## Reticuline

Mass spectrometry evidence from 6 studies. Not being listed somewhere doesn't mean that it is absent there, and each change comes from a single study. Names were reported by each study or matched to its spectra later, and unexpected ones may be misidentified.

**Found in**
* seed (Papaver somniferum); 2 studies
* plant tissue (Aconitum carmichaelii); 1 study
* plant tissue (Cinnamomum camphora); 1 study
* plant tissue (Coptis chinensis); 1 study
* plant tissue (Erythrina variegata); 1 study
* plant extract (Euphorbiaceae); 1 study
* plant tissue (Laurus nobilis); 1 study
* multiple tissues (Liriodendron chinense); 1 study
* several tissues (Michelia maudiae); 1 study
* leaf (Piper); 1 study
* plant extract (Piper nigrum); 1 study